**Rattus norvegicus Pigg Phosphatidylinositol glycan anchor biosynthesis, class G**

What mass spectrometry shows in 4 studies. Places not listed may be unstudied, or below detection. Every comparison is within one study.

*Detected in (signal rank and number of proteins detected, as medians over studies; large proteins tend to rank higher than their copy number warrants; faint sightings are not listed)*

• prostate: #1600 of 3900 (1 study)
• neurointermediate lobe of pituitary: #3500 of 7800 (1 study)
• submandibular gland: #3200 of 4700 (1 study)
• INS-1E cells: #5600 of 10000 (1 study)

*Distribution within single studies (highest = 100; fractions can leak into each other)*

• fractions of INS-1E cells: membranes 100, whole 33, nucleus 31

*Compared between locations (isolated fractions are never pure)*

• membrane fraction vs total lysate — Rattus norvegicus INS-1E cells — 2.4× higher (n=3)